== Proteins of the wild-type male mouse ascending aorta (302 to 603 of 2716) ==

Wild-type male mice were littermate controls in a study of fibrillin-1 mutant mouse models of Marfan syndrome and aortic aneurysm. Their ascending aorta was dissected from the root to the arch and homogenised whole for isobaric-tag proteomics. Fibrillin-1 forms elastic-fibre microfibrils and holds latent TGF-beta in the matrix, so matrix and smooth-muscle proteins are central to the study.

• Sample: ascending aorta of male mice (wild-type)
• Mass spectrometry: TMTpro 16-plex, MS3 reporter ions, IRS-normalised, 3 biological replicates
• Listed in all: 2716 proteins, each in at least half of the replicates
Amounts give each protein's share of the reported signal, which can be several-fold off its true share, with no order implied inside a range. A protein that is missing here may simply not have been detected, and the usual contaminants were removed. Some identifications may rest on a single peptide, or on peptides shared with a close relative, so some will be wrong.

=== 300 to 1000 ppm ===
• Abi3bp
• Acadm
• Acan
• Acly
• Ak3
• Akr1b1
• Anxa3
• Anxa4
• Anxa7
• Ap2a1
• Ap2m1
• Arcn1
• Arl6ip5
• Arpc1b
• Arpc4
• Atp5pd
• C4b
• Camk2d
• Canx
• Cap2
• Capzb
• Cavin3
• Cct3
• Cct5
• Cct6a
• Cd9
• Cdh13
• Cfh
• Clic4
• Col24a1
• Col5a1
• Copb1
• Copb2
• Cpa3
• Dars1
• Ddb1
• Ddost
• Ddx1
• Decr1
• Dpep1
• Dtna
• Echs1
• Eci1
• Eif5a
• Enah
• Esyt2
• Etfdh
• F13a1
• Filip1l
• Flii
• Fmo3
• Ganab
• Gdi1
• Glg1
• Gnai2
• Gpd2
• Gpx1
• Gpx3
• Gstm2
• Gstp1
• H2az1
• Hip1
• Hk1
• Hnrnpa3
• Hnrnpl
• Hnrnpm
• Hspe1
• Htra1
• Hyou1
• Iars2
• Idh1
• Idh3b
• Igfbp7
• Ighm
• Itgb3
• Itih1
• Itpr1
• Ivd
• Kif5b
• Lama2
• Lims1
• Lims2
• Lmnb2
• Lypd8l
• Macroh2a1
• Maob
• Map4
• Mecp2
• Nckap1
• Nid2
• Pacsin2
• Pdhb
• Pdlim5
• Pfkm
• Phb1
• Phb2
• Por
• Ppp1cb
• Ppp1r12b
• Ppp2r1a
• Prkg1
• Psma1
• Psmd2
• Pura
• Pzp
• Rab11b
• Rab2a
• Rab7a
• Rac1
• Rack1
• Rap1b
• Rbp1
• Rock1
• Rpl12
• Rpl13a
• Rpl23
• Rpl23a
• Rpn2
• Rps11
• Rps13
• Rps16
• Rps17
• Rps19
• Rps2
• Rps23
• Rps9
• Sacm1l
• Sdha
• Sdhb
• Sec31a
• Septin2
• Septin7
• Serpine2
• Slc25a12
• Snd1
• Sod2
• Sorbs1
• Stip1
• Svil
• Syne1
• Taldo1
• Tes
• Thbs1
• Thsd4
• Tinagl1
• Tmem43
• Tns2
• Tubb5
• Tufm
• Uggt1
• Ywhae
• Ywhah

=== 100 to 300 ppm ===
• Acad9
• Acads
• Acot9
• Adipoq
• Ahcy
• Ahnak2
• Aifm1
• Alcam
• Aldh7a1
• Ank1
• Ap2b1
• Apmap
• Apoh
• Arpc5
• Atp1a2
• Atp1b3
• Atp2b4
• Blmh
• Calu
• Capza2
• Cat
• Cct4
• Cd109
• Ces1d
• Cfl2
• Cisd1
• Clu
• Cma1
• Col4a1
• Copg1
• Cpt1a
• Cpt2
• Crip2
• Ctsd
• Cyfip1
• Ddx3x
• Ddx5
• Dlst
• Dnajb4
• Dync1li1
• Dysf
• Eea1
• Eml1
• Eml2
• Endod1
• Entpd2
• Fasn
• Fbln2
• Gatd3
• Gnas
• Gucy1a1
• Gucy1b1
• H1-2
• H1-5
• Hadh
• Hapln1
• Hdlbp
• Hnrnpab
• Hnrnpul2
• Hsd17b10
• Hsph1
• Itga5
• Kpnb1
• Ldb3
• Lman2
• Lox
• Lrpap1
• Lta4h
• Maoa
• Mettl7a1
• Mtarc2
• Mvp
• Ndufa9
• Ndufs2
• Ndufs7
• Ndufv1
• Nnt
• Nono
• Nucb1
• Pabpc1
• Park7
• Pawr
• Pcbp1
• Pcca
• Pdha1
• Pdlim4
• Pgd
• Plcd1
• Plg
• Pon3
• Prdx2
• Prdx5
• Prmt1
• Psma4
• Psma6
• Psma7
• Psmb5
• Psmc3
• Psmc4
• Psmd1
• Psmd13
• Rab14
• Rab18
• Ran
• Rarres2
• Rdx
• Rock2
• Rpl14
• Rpl18a
• Rpl24
• Rpl28
• Rpl3
• Rpl31
• Rpl35a
• Rpl5
• Rpl6
• Rps24
• Rps25
• Rps6
• Rps7
• Rps8
• Rtcb
• Sec23a
• Serpina3k
• Serpinc1
• Sfxn3
• Sgcb
• Slc25a11
• Sorbs3
• Sqor
• St13
• Stom
• Stt3a
• Suclg2
• Tmed10
• Top2b
• Tpm3-rs7
• Tppp3
• Txn
• Txndc5
• Ugp2
• Unc45a
• Vasp
• Vat1
• Vps35
• Vtn
• Vwa1
• Vwa5a
• Vwf
• Xpo1